== Chlorocebus sabaeus NIBAN2 Niban apoptosis regulator 2 ==

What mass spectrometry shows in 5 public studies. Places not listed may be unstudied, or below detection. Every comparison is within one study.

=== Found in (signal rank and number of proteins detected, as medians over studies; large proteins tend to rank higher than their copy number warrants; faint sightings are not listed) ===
COS-7 cells [#1100 of 7900 (1 study)]
Vero E6 cells [#1000 of 5100 (2 studies, 300 to 1800)]
Vero E6 cells (Chlorocebus sabaeus with Severe acute respiratory syndrome coronavirus 2) [#1500 of 4300 (4 studies, 160 to 1900)]